LOC107891954 Probable voltage-gated potassium channel subunit beta, Gossypium hirsutum

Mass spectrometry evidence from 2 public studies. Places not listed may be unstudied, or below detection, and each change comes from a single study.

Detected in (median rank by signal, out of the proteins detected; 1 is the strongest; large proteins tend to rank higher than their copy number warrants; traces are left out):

anther	#410 of 3100 (1 study)
mature pollen	#630 of 4400 (1 study)
pollen, binucleate microspore stage	#700 of 4500 (1 study)
pollen	#330 of 810 (1 study)
leaf	#720 of 3000 (1 study)
pollen, tetrad stage	#1200 of 4400 (1 study)
pollen, uninucleate microspore stage	#1400 of 4400 (1 study)